Title: CTHT_0067360 – Protein disulfide-isomerase, Chaetomium thermophilum [G0SGS2]

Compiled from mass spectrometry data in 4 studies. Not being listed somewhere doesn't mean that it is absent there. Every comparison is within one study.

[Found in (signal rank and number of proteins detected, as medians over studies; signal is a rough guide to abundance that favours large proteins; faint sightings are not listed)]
  cultured cells | no. 200 of 5000 (1 study)
  mycelium | no. 210 of 3700 (1 study)

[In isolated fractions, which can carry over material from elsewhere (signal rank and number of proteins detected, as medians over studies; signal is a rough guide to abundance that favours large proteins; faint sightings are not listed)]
  cultured cells, high-molecular-weight SEC fractions | no. 240 of 3000 (1 study)

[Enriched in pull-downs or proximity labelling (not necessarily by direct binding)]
  SND3-TwinStrep/CCDC47-FLAG pull-down vs wild-type control pull-down, both in the ribosome-pellet fraction — ribosome-pellet fraction of anti-FLAG pull-downs from Chaetomium thermophilum membranes — quantified only in SND3/CCDC47 pellet (n=4)